== rpo1C (DNA-directed RNA polymerase subunit Rpo1C) in Pyrococcus furiosus ==

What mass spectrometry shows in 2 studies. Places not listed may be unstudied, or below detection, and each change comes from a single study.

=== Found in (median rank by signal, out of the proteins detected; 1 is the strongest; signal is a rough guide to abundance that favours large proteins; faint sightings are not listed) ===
- cultured cells | rank 200 of 780 (2 studies, 170 to 240)

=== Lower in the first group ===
- severe heat shock (1 h) vs control [Pyrococcus furiosus DSM 3638 cells]: 1.9× (n=2)
- severe heat shock (2 h) vs control [Pyrococcus furiosus DSM 3638 cells]: 1.7× (n=2)